Schizosaccharomyces pombe zuo1 (Zuotin)

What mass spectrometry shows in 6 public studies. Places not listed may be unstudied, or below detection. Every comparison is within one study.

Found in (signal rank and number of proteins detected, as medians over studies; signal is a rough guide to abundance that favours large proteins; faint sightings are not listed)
• cultured cells	#240 of 1800 (4 studies, 57 to 390)

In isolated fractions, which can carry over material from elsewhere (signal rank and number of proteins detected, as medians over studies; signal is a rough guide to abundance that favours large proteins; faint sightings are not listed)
• cultured cells, culture medium	#250 of 2800 (1 study)

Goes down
• Schizosaccharomyces pombe whole-cell lysates | phosphate-free medium for 4 h vs before starvation | 1.4×
• Schizosaccharomyces pombe whole-cell lysates | phosphate-free medium for 8 h vs before starvation | 1.8×
• Schizosaccharomyces pombe whole-cell lysates | phosphate-free medium for 12 h vs before starvation | 1.9×
• Schizosaccharomyces pombe whole-cell lysates | phosphate-free medium for 24 h vs before starvation | 2.5×
• culture medium of Schizosaccharomyces pombe cells grown in defined synthetic medium for 12 h | phosphate starvation for 12 h vs phosphate-replete medium | 2× (n=3)